**Os02g0793300 MutT/nudix protein-like, Oryza sativa**

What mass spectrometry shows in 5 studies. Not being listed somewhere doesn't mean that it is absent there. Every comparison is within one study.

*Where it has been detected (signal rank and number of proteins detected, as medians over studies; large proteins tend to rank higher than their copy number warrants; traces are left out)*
- seedling  rank 1100 of 4200 (1 study)
- shoot (Oryza sativa with Rhizoctonia solani)  rank 1300 of 4300 (1 study)
- seed  rank 1700 of 6000 (1 study)
- leaf  rank 2400 of 7500 (3 studies, 1000 to 3200)
- shoot  rank 2200 of 4300 (1 study)

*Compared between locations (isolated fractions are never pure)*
- seed vs leaf — Oryza sativa — 1.8x lower (n=3)